**Equus caballus Eukaryotic translation initiation factor 2 subunit 2-like protein (EIF2S2)**

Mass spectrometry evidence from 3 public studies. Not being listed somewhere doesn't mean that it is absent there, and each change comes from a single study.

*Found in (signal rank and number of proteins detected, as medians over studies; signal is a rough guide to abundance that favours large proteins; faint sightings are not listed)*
  right atrium	#1500 of 4800 (1 study)
  right ventricle	#1500 of 4600 (1 study)
  endometrium	#1100 of 2000 (1 study)
  left ventricle	#1600 of 3600 (2 studies, 1400 to 1900)
  left atrium	#1900 of 3800 (2 studies, 1800 to 2100)